TBL45 – Protein trichome birefringence-like 45, Arabidopsis thaliana

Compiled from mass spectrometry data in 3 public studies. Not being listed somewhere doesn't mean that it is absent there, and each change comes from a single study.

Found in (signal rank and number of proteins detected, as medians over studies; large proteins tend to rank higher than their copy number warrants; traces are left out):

• whole plant	no. 6100 of 10000 (1 study)

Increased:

• 24 h white light vs 0 h (etiolated) [whole seedlings of Arabidopsis thaliana Col-0 grown 3 days in the dark]: 4.3-fold (n=3)
• 72 h white light vs 0 h (etiolated) [whole seedlings of Arabidopsis thaliana Col-0 grown 3 days in the dark]: 3.3-fold (n=3)

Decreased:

• cold acclimation vs non-acclimated [apoplastic cell wall-associated proteins extracted with CaCl2 from rosettes of Arabidopsis thaliana accession N14]: 2.4-fold (n=4)